## Co-purifying proteins of disease-associated mutant versus wild-type FAM111B in human U2OS cells

Disease-associated point mutations in FAM111B are proposed to hyperactivate its serine protease activity. U2OS cells with doxycycline-inducible GFP-tagged wild-type or mutant FAM111B were induced, and the tagged protein was captured on GFP-Trap beads. Co-purifying proteins were compared by label-free mass spectrometry.

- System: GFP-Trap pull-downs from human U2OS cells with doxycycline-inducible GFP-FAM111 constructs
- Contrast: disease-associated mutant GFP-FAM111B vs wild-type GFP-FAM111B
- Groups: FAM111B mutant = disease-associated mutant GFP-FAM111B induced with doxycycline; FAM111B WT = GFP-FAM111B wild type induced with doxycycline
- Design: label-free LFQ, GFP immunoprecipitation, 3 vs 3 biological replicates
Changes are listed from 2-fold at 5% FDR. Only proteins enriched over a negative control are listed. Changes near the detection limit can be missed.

Of 1463 proteins compared, 3 were higher and 2 lower in “FAM111B mutant” than in “FAM111B WT”.

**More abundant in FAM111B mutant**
- DNAJB6 DnaJ homolog subfamily B member 6  3.1×, 3/3 agree, q=0.001
- SUGT1 Protein SGT1 homolog  3.1×, 3/3 agree, q=0.0001
- TUBB4A Tubulin beta-4A chain  2.1×, 3/3 agree, q=0.01

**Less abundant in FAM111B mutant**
- FAM111A Serine protease FAM111A  6.9×, 3/3 agree, q=0.02
- ZBTB1 Zinc finger and BTB domain-containing protein 1  2.8×, 3/3 agree, q=0.05

The chaperone-related proteins SUGT1 and DNAJB6 co-purify more with the mutant. Endogenous FAM111A and ZBTB1 are recovered less. The two forms are expressed from separate stable cell lines, so differences in bait level or clone background could contribute.